GH27759p (Dmel\CG1136) in Drosophila melanogaster [Q9VZJ2]

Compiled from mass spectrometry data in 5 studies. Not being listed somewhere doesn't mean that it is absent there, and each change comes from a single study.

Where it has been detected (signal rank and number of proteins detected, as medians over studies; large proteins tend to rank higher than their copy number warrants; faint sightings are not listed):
- female reproductive tract — #680 of 1700 (1 study)
- head — #2400 of 5800 (2 studies, 1600 to 3100)

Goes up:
- whole third instar Drosophila melanogaster larvae; POLγ exonuclease-deficient mtDNA mutator vs tamas wild-type control: 3.9× (n=4)

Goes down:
- whole third instar Drosophila melanogaster larvae; heterozygous atg2 mutation vs mtDNA mutator alone: 2.3× (n=4)
- whole third instar Drosophila melanogaster larvae; heterozygous dilp1 mutation vs mtDNA mutator alone: 1.7× (n=4)
- whole third instar Drosophila melanogaster larvae; heterozygous tim14 mutation vs mtDNA mutator alone: 1.6× (n=4)

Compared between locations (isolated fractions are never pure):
- Drosophila melanogaster; jump muscle vs flight muscle: 2.5× higher (n=2)